MGST3 – Uncharacterized protein in Gallus gallus [E1C297]

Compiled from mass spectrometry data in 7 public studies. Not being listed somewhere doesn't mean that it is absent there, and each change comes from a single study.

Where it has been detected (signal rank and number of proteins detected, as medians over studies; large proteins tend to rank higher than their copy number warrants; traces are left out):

• liver [rank 300 of 5300 (1 study)]
• midbrain [rank 580 of 5800 (1 study)]
• brain [rank 730 of 6300 (1 study)]
• chondrogenic micromass culture [rank 1100 of 5900 (1 study)]
• DT40 cells [rank 2800 of 5100 (2 studies, 2000 to 3600)]

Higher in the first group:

• chondrogenic micromass cultures from chicken embryonic limb bud chondroprogenitor cells | day 15 vs day 1 of chondrogenic culture | 1.7× (n=3)
• chondrogenic micromass cultures from chicken embryonic limb bud chondroprogenitor cells | day 6 vs day 1 of chondrogenic culture | 1.7× (n=3)

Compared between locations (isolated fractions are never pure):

• Gallus gallus embryo cells | migrasomes (collagen) vs cell body | 1.5× higher (n=3)